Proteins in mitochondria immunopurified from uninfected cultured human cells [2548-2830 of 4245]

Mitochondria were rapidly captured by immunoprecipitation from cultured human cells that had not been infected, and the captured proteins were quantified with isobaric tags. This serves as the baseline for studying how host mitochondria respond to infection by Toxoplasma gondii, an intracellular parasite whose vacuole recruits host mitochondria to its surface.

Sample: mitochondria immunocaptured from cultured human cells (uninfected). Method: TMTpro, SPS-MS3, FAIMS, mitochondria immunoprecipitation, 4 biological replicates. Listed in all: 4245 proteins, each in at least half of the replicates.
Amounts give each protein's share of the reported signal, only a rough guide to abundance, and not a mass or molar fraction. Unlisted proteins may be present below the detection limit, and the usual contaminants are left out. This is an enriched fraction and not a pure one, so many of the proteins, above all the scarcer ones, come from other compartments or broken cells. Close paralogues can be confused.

| rank | gene name | protein id | protein name | share (ppm) |
| --- | --- | --- | --- | --- |
| 2548 | MTARC2 | Q969Z3 | Mitochondrial amidoxime reducing component 2 | 16 |
| 2549 | CEP78 | Q5JTW2 | Centrosomal protein of 78 kDa | 16 |
| 2550 | SELENOF | O60613 | Selenoprotein F | 16 |
| 2551 | MED17 | Q9NVC6 | Mediator of RNA polymerase II transcription subunit 17 | 16 |
| 2552 | HTRA1 | Q92743 | Serine protease HTRA1 | 16 |
| 2553 | SP110 | Q9HB58 | Sp110 nuclear body protein | 16 |
| 2554 | SLC7A2 | P52569 | Cationic amino acid transporter 2 | 16 |
| 2555 | GET3 | O43681 | ATPase GET3 | 16 |
| 2556 | PHLDB2 | Q86SQ0 | Pleckstrin homology-like domain family B member 2 | 16 |
| 2557 | ITGA6 | P23229 | Integrin alpha-6 | 16 |
| 2558 | POP1 | Q99575 | Ribonucleases P/MRP protein subunit POP1 | 16 |
| 2559 | AIMP2 | Q13155 | Aminoacyl tRNA synthase complex-interacting multifunctional protein 2 | 16 |
| 2560 | RFX5 | P48382 | DNA-binding protein RFX5 | 16 |
| 2561 | POC1A | Q8NBT0 | POC1 centriolar protein homolog A | 16 |
| 2562 | AKAP7 | Q9P0M2 | A-kinase anchor protein 7 isoform gamma | 16 |
| 2563 | GORAB | Q5T7V8 | RAB6-interacting golgin | 16 |
| 2564 | USP37 | Q86T82 | Ubiquitin carboxyl-terminal hydrolase 37 | 16 |
| 2565 | PACSIN2 | Q9UNF0 | Protein kinase C and casein kinase substrate in neurons protein 2 | 16 |
| 2566 | HEXIM2 | Q96MH2 | Protein HEXIM2 | 16 |
| 2567 | CKAP5 | Q14008 | Cytoskeleton-associated protein 5 | 16 |
| 2568 | TRABD2A | Q86V40 | Metalloprotease TIKI1 | 15 |
| 2569 | PRKRIP1 | Q9H875 | PRKR-interacting protein 1 | 15 |
| 2570 | MIGA2 | Q7L4E1 | Mitoguardin 2 | 15 |
| 2571 | EMG1 | Q92979 | Ribosomal RNA small subunit methyltransferase NEP1 | 15 |
| 2572 | CFAP20 | Q9Y6A4 | Cilia- and flagella-associated protein 20 | 15 |
| 2573 | ZIC2 | O95409 | Zinc finger protein ZIC 2 | 15 |
| 2574 | ATP6V1A | P38606 | V-type proton ATPase catalytic subunit A | 15 |
| 2575 | L1CAM | P32004 | Neural cell adhesion molecule L1 | 15 |
| 2576 | BBX | Q8WY36 | HMG box transcription factor BBX | 15 |
| 2577 | NOP9 | Q86U38 | Nucleolar protein 9 | 15 |
| 2578 | MTFMT | Q96DP5 | Methionyl-tRNA formyltransferase, mitochondrial | 15 |
| 2579 | FKBP4 | Q02790 | Peptidyl-prolyl cis-trans isomerase FKBP4 | 15 |
| 2580 | DCTN1 | Q14203 | Dynactin subunit 1 | 15 |
| 2581 | EZH2 | Q15910 | Histone-lysine N-methyltransferase EZH2 | 15 |
| 2582 | ITPR1 | Q14643 | Inositol 1,4,5-trisphosphate-gated calcium channel ITPR1 | 15 |
| 2583 | NFIX | C9JWJ8 | Nuclear factor 1 | 15 |
| 2584 | TAF12 | Q16514 | Transcription initiation factor TFIID subunit 12 | 15 |
| 2585 | RSBN1L | Q6PCB5 | Lysine-specific demethylase RSBN1L | 15 |
| 2586 | FAM83H | Q6ZRV2 | Protein FAM83H | 15 |
| 2587 | ERLEC1 | Q96DZ1 | Endoplasmic reticulum lectin 1 | 15 |
| 2588 | NUDC | Q9Y266 | Nuclear migration protein nudC | 15 |
| 2589 | PRKACA | P17612 | cAMP-dependent protein kinase catalytic subunit alpha | 15 |
| 2590 | HOXC5 | Q00444 | Homeobox protein Hox-C5 | 15 |
| 2591 | AGPAT5 | Q9NUQ2 | 1-acyl-sn-glycerol-3-phosphate acyltransferase epsilon | 15 |
| 2592 | GPRIN1 | Q7Z2K8 | G protein-regulated inducer of neurite outgrowth 1 | 15 |
| 2593 | ERI1 | Q8IV48 | 3'-5' exoribonuclease 1 | 15 |
| 2594 | APTX | Q7Z2E3 | Aprataxin | 15 |
| 2595 | WIZ | O95785 | Protein Wiz | 15 |
| 2596 | CISD2 | Q8N5K1 | CDGSH iron-sulfur domain-containing protein 2 | 15 |
| 2597 | TEFM | Q96QE5 | Transcription elongation factor, mitochondrial | 15 |
| 2598 | RPF2 | Q9H7B2 | Ribosome production factor 2 homolog | 15 |
| 2599 | MCM2 | P49736 | DNA replication licensing factor MCM2 | 15 |
| 2600 | CSRP2 | Q16527 | Cysteine and glycine-rich protein 2 | 15 |
| 2601 | IFI30 | P13284 | Gamma-interferon-inducible lysosomal thiol reductase | 15 |
| 2602 | TXNDC11 | Q6PKC3 | Thioredoxin domain-containing protein 11 | 15 |
| 2603 | TCF20 | Q9UGU0 | Transcription factor 20 | 15 |
| 2604 | RPP30 | P78346 | Ribonuclease P protein subunit p30 | 15 |
| 2605 | PFDN1 | O60925 | Prefoldin subunit 1 | 15 |
| 2606 | DHX33 | Q9H6R0 | ATP-dependent RNA helicase DHX33 | 15 |
| 2607 | ATPSCKMT | Q6P4H8 | ATP synthase subunit C lysine N-methyltransferase | 15 |
| 2608 | SGPP1 | Q9BX95 | Sphingosine-1-phosphate phosphatase 1 | 15 |
| 2609 | STX16 | O14662 | Syntaxin-16 | 15 |
| 2610 | PLXND1 | Q9Y4D7 | Plexin-D1 | 15 |
| 2611 | SRSF11 | Q05519 | Serine/arginine-rich splicing factor 11 | 15 |
| 2612 | ATF7 | P17544 | Cyclic AMP-dependent transcription factor ATF-7 | 15 |
| 2613 | PURA | Q00577 | Transcriptional activator protein Pur-alpha | 15 |
| 2614 | DDA1 | Q9BW61 | DET1- and DDB1-associated protein 1 | 15 |
| 2615 | MAFG | O15525 | Transcription factor MafG | 14 |
| 2616 | ZNF589/ZNF300/ZNF630 | Q86UQ0 | Zinc finger protein 589 | 14 |
| 2617 | TGFB1 | P01137 | Transforming growth factor beta-1 proprotein | 14 |
| 2618 | PIEZO1 | Q92508 | Piezo-type mechanosensitive ion channel component 1 | 14 |
| 2619 | DNM2 | P50570 | Dynamin-2 | 14 |
| 2620 | ICAM5 | Q9UMF0 | Intercellular adhesion molecule 5 | 14 |
| 2621 | PPP1R10 | Q96QC0 | Serine/threonine-protein phosphatase 1 regulatory subunit 10 | 14 |
| 2622 | SLC7A1 | P30825 | High affinity cationic amino acid transporter 1 | 14 |
| 2623 | HNRNPH2 | P55795 | Heterogeneous nuclear ribonucleoprotein H2 | 14 |
| 2624 | GOPC | Q9HD26 | Golgi-associated PDZ and coiled-coil motif-containing protein | 14 |
| 2625 | SLC25A25 | Q6KCM7 | Mitochondrial adenyl nucleotide antiporter SLC25A25 | 14 |
| 2626 | PIGT | Q969N2 | GPI-anchor transamidase component PIGT | 14 |
| 2627 | MCPH1 | Q8NEM0 | Microcephalin | 14 |
| 2628 | MXRA7 | P84157 | Matrix-remodeling-associated protein 7 | 14 |
| 2629 | SEPTIN2 | Q15019 | Septin-2 | 14 |
| 2630 | MPZL1 | O95297 | Myelin protein zero-like protein 1 | 14 |
| 2631 | ABHD16A | O95870 | Phosphatidylserine lipase ABHD16A | 14 |
| 2632 | AXL | P30530 | Tyrosine-protein kinase receptor UFO | 14 |
| 2633 | ANXA5 | P08758 | Annexin A5 | 14 |
| 2634 | SEZ6L2 | Q6UXD5 | Seizure 6-like protein 2 | 14 |
| 2635 | POLR2D | O15514 | DNA-directed RNA polymerase II subunit RPB4 | 14 |
| 2636 | ASXL2 | Q76L83 | Putative Polycomb group protein ASXL2 | 14 |
| 2637 | MTREX | P42285 | Exosome RNA helicase MTR4 | 14 |
| 2638 | ZNHIT6 | Q9NWK9 | Box C/D snoRNA protein 1 | 14 |
| 2639 | ZBTB40 | Q9NUA8 | Zinc finger and BTB domain-containing protein 40 | 14 |
| 2640 | CENPC | Q03188 | Centromere protein C | 14 |
| 2641 | RBM5 | P52756 | RNA-binding protein 5 | 14 |
| 2642 | CDC42BPB | Q9Y5S2 | Serine/threonine-protein kinase MRCK beta | 14 |
| 2643 | XRN2 | Q9H0D6 | 5'-3' exoribonuclease 2 | 14 |
| 2644 | TRERF1 | Q96PN7 | Transcriptional-regulating factor 1 | 14 |
| 2645 | MTCL2 | O94964 | Microtubule cross-linking factor 2 | 14 |
| 2646 | CNTNAP1 | P78357 | Contactin-associated protein 1 | 14 |
| 2647 | MPHOSPH6 | Q99547 | M-phase phosphoprotein 6 | 14 |
| 2648 | KIF4A | O95239 | Chromosome-associated kinesin KIF4A | 14 |
| 2649 | SHCBP1 | Q8NEM2 | SHC SH2 domain-binding protein 1 | 14 |
| 2650 | CSNK1A1 | P48729 | Casein kinase I isoform alpha | 14 |
| 2651 | ARPC4 | P59998 | Actin-related protein 2/3 complex subunit 4 | 14 |
| 2652 | CCNK | O75909 | Cyclin-K | 14 |
| 2653 | AIP | O00170 | AH receptor-interacting protein | 14 |
| 2654 | SMU1 | Q2TAY7 | WD40 repeat-containing protein SMU1 | 14 |
| 2655 | SNX6 | Q9UNH7 | Sorting nexin-6 | 14 |
| 2656 | ZBTB7B | O15156 | Zinc finger and BTB domain-containing protein 7B | 14 |
| 2657 | TPM1 | H7BYY1 | Tropomyosin 1 | 14 |
| 2658 | CDK2 | P24941 | Cyclin-dependent kinase 2 | 14 |
| 2659 | RBM10 | P98175 | RNA-binding protein 10 | 14 |
| 2660 | RXRB | P28702 | Retinoic acid receptor RXR-beta | 14 |
| 2661 | EIF5A/EIF5A2/EIF5AL1 | P63241 | Eukaryotic translation initiation factor 5A-1 | 14 |
| 2662 | GNAI3 | P08754 | Guanine nucleotide-binding protein G(i) subunit alpha-3 | 14 |
| 2663 | PEX19 | P40855 | Peroxisomal biogenesis factor 19 | 14 |
| 2664 | TPBG | Q13641 | Trophoblast glycoprotein | 14 |
| 2665 | ZFC3H1 | O60293 | Zinc finger C3H1 domain-containing protein | 14 |
| 2666 | POLR2F | P61218 | DNA-directed RNA polymerases I, II, and III subunit RPABC2 | 14 |
| 2667 | ALCAM | Q13740 | CD166 antigen | 14 |
| 2668 | HOXD8 | P13378 | Homeobox protein Hox-D8 | 14 |
| 2669 | CD81 | P60033 | CD81 antigen | 14 |
| 2670 | MIDEAS | Q6PJG2 | Mitotic deacetylase-associated SANT domain protein | 14 |
| 2671 | CAMLG | P49069 | Guided entry of tail-anchored proteins factor CAMLG | 14 |
| 2672 | PRKAR1A | P10644 | cAMP-dependent protein kinase type I-alpha regulatory subunit | 14 |
| 2673 | YTHDF1 | Q9BYJ9 | YTH domain-containing family protein 1 | 13 |
| 2674 | ADAM17 | P78536 | Disintegrin and metalloproteinase domain-containing protein 17 | 13 |
| 2675 | SGSH | P51688 | N-sulphoglucosamine sulphohydrolase | 13 |
| 2676 | LYPLAL1 | Q5VWZ2 | Lysophospholipase-like protein 1 | 13 |
| 2677 | WDR13 | Q9H1Z4 | WD repeat-containing protein 13 | 13 |
| 2678 | COX18 | Q8N8Q8 | Cytochrome c oxidase assembly protein COX18, mitochondrial | 13 |
| 2679 | UCHL5 | Q9Y5K5 | Ubiquitin carboxyl-terminal hydrolase isozyme L5 | 13 |
| 2680 | ACTR5 | Q9H9F9 | Actin-related protein 5 | 13 |
| 2681 | FADS3 | Q9Y5Q0 | Fatty acid desaturase 3 | 13 |
| 2682 | TOP2B | Q02880 | DNA topoisomerase 2-beta | 13 |
| 2683 | ABCC1 | P33527 | Multidrug resistance-associated protein 1 | 13 |
| 2684 | BCOR | Q6W2J9 | BCL-6 corepressor | 13 |
| 2685 | NEDD1 | Q8NHV4 | Protein NEDD1 | 13 |
| 2686 | POLR1H | Q9P1U0 | DNA-directed RNA polymerase I subunit RPA12 | 13 |
| 2687 | UBAP2 | Q5T6F2 | Ubiquitin-associated protein 2 | 13 |
| 2688 | SLC16A1 | P53985 | Monocarboxylate transporter 1 | 13 |
| 2689 | LAMTOR3 | Q9UHA4 | Ragulator complex protein LAMTOR3 | 13 |
| 2690 | RDH14 | Q9HBH5 | Retinol dehydrogenase 14 | 13 |
| 2691 | RANBP6 | O60518 | Ran-binding protein 6 | 13 |
| 2692 | BZW1 | Q7L1Q6 | eIF5-mimic protein 2 | 13 |
| 2693 | CEP68 | Q76N32 | Centrosomal protein of 68 kDa | 13 |
| 2694 | CSPP1 | Q1MSJ5 | Centrosome and spindle pole-associated protein 1 | 13 |
| 2695 | RABL3 | Q5HYI8 | Rab-like protein 3 | 13 |
| 2696 | CCDC167 | Q9P0B6 | Coiled-coil domain-containing protein 167 | 13 |
| 2697 | AP2A1 | O95782 | AP-2 complex subunit alpha-1 | 13 |
| 2698 | LIMCH1 | Q9UPQ0 | LIM and calponin homology domains-containing protein 1 | 13 |
| 2699 | IMPDH2 | P12268 | Inosine-5'-monophosphate dehydrogenase 2 | 13 |
| 2700 | EXOSC6 | Q5RKV6 | Exosome complex component MTR3 | 13 |
| 2701 | TMA7/TMA7B | Q9Y2S6 | Translation machinery-associated protein 7 | 13 |
| 2702 | LYRM1 | O43325 | LYR motif-containing protein 1 | 13 |
| 2703 | RSF1 | Q96T23 | Remodeling and spacing factor 1 | 13 |
| 2704 | ADAM15 | Q13444 | Disintegrin and metalloproteinase domain-containing protein 15 | 13 |
| 2705 | PSMC4 | P43686 | 26S proteasome regulatory subunit 6B | 13 |
| 2706 | ATAD5 | Q96QE3 | ATPase family AAA domain-containing protein 5 | 13 |
| 2707 | FBF1 | Q8TES7 | Fas-binding factor 1 | 13 |
| 2708 | IGSF8 | Q969P0 | Immunoglobulin superfamily member 8 | 13 |
| 2709 | BLVRB | P30043 | Flavin reductase (NADPH) | 13 |
| 2710 | PTCD2 | Q8WV60 | Pentatricopeptide repeat-containing protein 2, mitochondrial | 13 |
| 2711 | PSMD4 | P55036 | 26S proteasome non-ATPase regulatory subunit 4 | 13 |
| 2712 | SEMA4C | Q9C0C4 | Semaphorin-4C | 13 |
| 2713 | CERCAM | Q5T4B2 | Inactive glycosyltransferase 25 family member 3 | 13 |
| 2714 | SPART | Q8N0X7 | Spartin | 13 |
| 2715 | ROMO1 | P60602 | Reactive oxygen species modulator 1 | 13 |
| 2716 | RAD50 | Q92878 | DNA repair protein RAD50 | 13 |
| 2717 | ALG9 | Q9H6U8 | Alpha-1,2-mannosyltransferase ALG9 | 13 |
| 2718 | DVL1/DVL1P1 | O14640 | Segment polarity protein dishevelled homolog DVL-1 | 13 |
| 2719 | YRDC | Q86U90 | Threonylcarbamoyl-AMP synthase | 13 |
| 2720 | TMEM65 | Q6PI78 | Transmembrane protein 65 | 13 |
| 2721 | DARS1 | P14868 | Aspartate--tRNA ligase, cytoplasmic | 13 |
| 2722 | PCIF1 | Q9H4Z3 | mRNA (2'-O-methyladenosine-N(6)-)-methyltransferase | 13 |
| 2723 | CAPZA1 | P52907 | F-actin-capping protein subunit alpha-1 | 13 |
| 2724 | NVL | O15381 | Nuclear valosin-containing protein-like | 13 |
| 2725 | TM9SF3 | Q9HD45 | Transmembrane 9 superfamily member 3 | 13 |
| 2726 | POLD3 | Q15054 | DNA polymerase delta subunit 3 | 12 |
| 2727 | NF2 | P35240 | Merlin | 12 |
| 2728 | PARN | O95453 | Poly(A)-specific ribonuclease PARN | 12 |
| 2729 | MTRFR | Q9H3J6 | Mitochondrial translation release factor in rescue | 12 |
| 2730 | NHERF1 | O14745 | Na(+)/H(+) exchange regulatory cofactor NHE-RF1 | 12 |
| 2731 | CT83 | Q5H943 | Kita-kyushu lung cancer antigen 1 | 12 |
| 2732 | POLR2H | P52434 | DNA-directed RNA polymerases I, II, and III subunit RPABC3 | 12 |
| 2733 | SIRT7 | Q9NRC8 | NAD-dependent protein deacetylase sirtuin-7 | 12 |
| 2734 | SCAMP1 | O15126 | Secretory carrier-associated membrane protein 1 | 12 |
| 2735 | GNG12 | Q9UBI6 | Guanine nucleotide-binding protein G(I)/G(S)/G(O) subunit gamma-12 | 12 |
| 2736 | NUP85 | Q9BW27 | Nuclear pore complex protein Nup85 | 12 |
| 2737 | RBM25 | P49756 | RNA-binding protein 25 | 12 |
| 2738 | TIMM17B | O60830 | Mitochondrial import inner membrane translocase subunit Tim17-B | 12 |
| 2739 | POGLUT1 | Q8NBL1 | Protein O-glucosyltransferase 1 | 12 |
| 2740 | ARL6IP5 | O75915 | PRA1 family protein 3 | 12 |
| 2741 | MYCBP | Q99417 | c-Myc-binding protein | 12 |
| 2742 | PPAN | Q9NQ55 | Suppressor of SWI4 1 homolog | 12 |
| 2743 | GDE1 | Q9NZC3 | Glycerophosphodiester phosphodiesterase 1 | 12 |
| 2744 | KIF26B | Q2KJY2 | Kinesin-like protein KIF26B | 12 |
| 2745 | KIRREL1 | Q96J84 | Kin of IRRE-like protein 1 | 12 |
| 2746 | PGS1 | Q32NB8 | CDP-diacylglycerol--glycerol-3-phosphate 3-phosphatidyltransferase, mitochondrial | 12 |
| 2747 | LGALS3 | P17931 | Galectin-3 | 12 |
| 2748 | RETREG3 | Q86VR2 | Reticulophagy regulator 3 | 12 |
| 2749 | SEC31A | O94979 | Protein transport protein Sec31A | 12 |
| 2750 | NHSL3 | Q9P206 | NHS-like protein 3 | 12 |
| 2751 | PLCB3 | Q01970 | 1-phosphatidylinositol 4,5-bisphosphate phosphodiesterase beta-3 | 12 |
| 2752 | EPB41L3 | Q9Y2J2 | Band 4.1-like protein 3 | 12 |
| 2753 | SIRPA | P78324 | Tyrosine-protein phosphatase non-receptor type substrate 1 | 12 |
| 2754 | ZMYM4 | Q5VZL5 | Zinc finger MYM-type protein 4 | 12 |
| 2755 | NTHL1 | P78549 | Endonuclease III-like protein 1 | 12 |
| 2756 | PDXDC1 | Q6P996 | Pyridoxal-dependent decarboxylase domain-containing protein 1 | 12 |
| 2757 | ALG5 | Q9Y673 | Dolichyl-phosphate beta-glucosyltransferase | 12 |
| 2758 | DYNC1LI2 | O43237 | Cytoplasmic dynein 1 light intermediate chain 2 | 12 |
| 2759 | MED26 | O95402 | Mediator of RNA polymerase II transcription subunit 26 | 12 |
| 2760 | CEP72 | Q9P209 | Centrosomal protein of 72 kDa | 12 |
| 2761 | DDRGK1 | Q96HY6 | DDRGK domain-containing protein 1 | 12 |
| 2762 | POGZ | Q7Z3K3 | Pogo transposable element with ZNF domain | 12 |
| 2763 | RBFOX2 | O43251 | RNA binding protein fox-1 homolog 2 | 12 |
| 2764 | MIIP | Q5JXC2 | Migration and invasion-inhibitory protein | 12 |
| 2765 | BAZ1A | Q9NRL2 | Bromodomain adjacent to zinc finger domain protein 1A | 12 |
| 2766 | ADAM12 | O43184 | Disintegrin and metalloproteinase domain-containing protein 12 | 12 |
| 2767 | COL18A1 | P39060 | Collagen alpha-1(XVIII) chain | 12 |
| 2768 | PPM1D | O15297 | Protein phosphatase 1D | 12 |
| 2769 | PRKRA | O75569 | Interferon-inducible double-stranded RNA-dependent protein kinase activator A | 12 |
| 2770 | SENP6 | Q9GZR1 | Sentrin-specific protease 6 | 12 |
| 2771 | VASN | Q6EMK4 | Vasorin | 12 |
| 2772 | NCAPH | Q15003 | Condensin complex subunit 2 | 12 |
| 2773 | MED10 | Q9BTT4 | Mediator of RNA polymerase II transcription subunit 10 | 12 |
| 2774 | SIGMAR1 | Q99720 | Sigma non-opioid intracellular receptor 1 | 12 |
| 2775 | PRR14 | Q9BWN1 | Proline-rich protein 14 | 12 |
| 2776 | ZNF114 | Q8NC26 | Zinc finger protein 114 | 11 |
| 2777 | CCHCR1 | Q8TD31 | Coiled-coil alpha-helical rod protein 1 | 11 |
| 2778 | CDC27 | P30260 | Cell division cycle protein 27 homolog | 11 |
| 2779 | ANKHD1 | Q8IWZ3 | Ankyrin repeat and KH domain-containing protein 1 | 11 |
| 2780 | MSL1 | Q68DK7 | Male-specific lethal 1 homolog | 11 |
| 2781 | DELE1 | Q14154 | DAP3-binding cell death enhancer 1 | 11 |
| 2782 | SYBU | Q9NX95 | Syntabulin | 11 |
| 2783 | SEC23A | Q15436 | Protein transport protein Sec23A | 11 |
| 2784 | CEMIP2 | Q9UHN6 | Cell surface hyaluronidase CEMIP2 | 11 |
| 2785 | CBX2 | Q14781 | Chromobox protein homolog 2 | 11 |
| 2786 | MYNN | Q9NPC7 | Myoneurin | 11 |
| 2787 | PRMT5 | O14744 | Protein arginine N-methyltransferase 5 | 11 |
| 2788 | XRCC1 | P18887 | DNA repair protein XRCC1 | 11 |
| 2789 | CLASP2 | O75122 | CLIP-associating protein 2 | 11 |
| 2790 | THAP4 | Q8WY91 | Peroxynitrite isomerase THAP4 | 11 |
| 2791 | BRIX1 | Q8TDN6 | Ribosome biogenesis protein BRX1 homolog | 11 |
| 2792 | SPDL1 | Q96EA4 | Protein Spindly | 11 |
| 2793 | LSS | P48449 | Lanosterol synthase | 11 |
| 2794 | SF3B5 | Q9BWJ5 | Splicing factor 3B subunit 5 | 11 |
| 2795 | FUT8 | Q9BYC5 | Alpha-(1,6)-fucosyltransferase | 11 |
| 2796 | PDXP | Q96GD0 | Chronophin | 11 |
| 2797 | FUT11 | Q495W5 | GDP-fucose protein O-fucosyltransferase 4 | 11 |
| 2798 | ZNF687 | Q8N1G0 | Zinc finger protein 687 | 11 |
| 2799 | FOXK2 | Q01167 | Forkhead box protein K2 | 11 |
| 2800 | BCL2L11 | O43521 | Bcl-2-like protein 11 | 11 |
| 2801 | CHMP1B | Q7LBR1 | Charged multivesicular body protein 1b | 11 |
| 2802 | SNRPF | P62306 | Small nuclear ribonucleoprotein F | 11 |
| 2803 | PELP1 | Q8IZL8 | Proline-, glutamic acid- and leucine-rich protein 1 | 11 |
| 2804 | ZNF444 | Q8N0Y2 | Zinc finger protein 444 | 11 |
| 2805 | SMARCA1 | P28370 | SWI/SNF-related matrix-associated actin-dependent regulator of chromatin subfamily A member 1 | 11 |
| 2806 | PKP4 | Q99569 | Plakophilin-4 | 11 |
| 2807 | NOM1 | Q5C9Z4 | Nucleolar MIF4G domain-containing protein 1 | 11 |
| 2808 | DHX29 | Q7Z478 | ATP-dependent RNA helicase DHX29 | 11 |
| 2809 | CENPH | Q9H3R5 | Centromere protein H | 11 |
| 2810 | SNRNP48 | Q6IEG0 | U11/U12 small nuclear ribonucleoprotein 48 kDa protein | 11 |
| 2811 | CD151 | P48509 | CD151 antigen | 11 |
| 2812 | EIF5 | P55010 | Eukaryotic translation initiation factor 5 | 11 |
| 2813 | SUB1 | P53999 | Activated RNA polymerase II transcriptional coactivator p15 | 11 |
| 2814 | CETN2 | P41208 | Centrin-2 | 11 |
| 2815 | ATP6V1F | Q16864 | V-type proton ATPase subunit F | 11 |
| 2816 | PTPRS | Q13332 | Receptor-type tyrosine-protein phosphatase S | 11 |
| 2817 | KLF5 | Q13887 | Krueppel-like factor 5 | 11 |
| 2818 | PNO1 | Q9NRX1 | RNA-binding protein PNO1 | 11 |
| 2819 | SLBP | Q14493 | Histone RNA hairpin-binding protein | 11 |
| 2820 | HDLBP | Q00341 | Vigilin | 11 |
| 2821 | IGFBP4 | P22692 | Insulin-like growth factor-binding protein 4 | 11 |
| 2822 | RAP2B | P61225 | Ras-related protein Rap-2b | 11 |
| 2823 | ZNF598 | Q86UK7 | E3 ubiquitin-protein ligase ZNF598 | 11 |
| 2824 | EP400 | Q96L91 | E1A-binding protein p400 | 11 |
| 2825 | UBXN8 | O00124 | UBX domain-containing protein 8 | 11 |
| 2826 | NPAT | Q14207 | Protein NPAT | 11 |
| 2827 | TRMO | Q9BU70 | tRNA (adenine(37)-N6)-methyltransferase | 11 |
| 2828 | SLC25A21 | Q9BQT8 | Mitochondrial 2-oxodicarboxylate carrier | 11 |
| 2829 | DYNLRB1/DYNLRB2 | Q9NP97 | Dynein light chain roadblock-type 1 | 11 |
| 2830 | CCDC174 | Q6PII3 | Coiled-coil domain-containing protein 174 | 11 |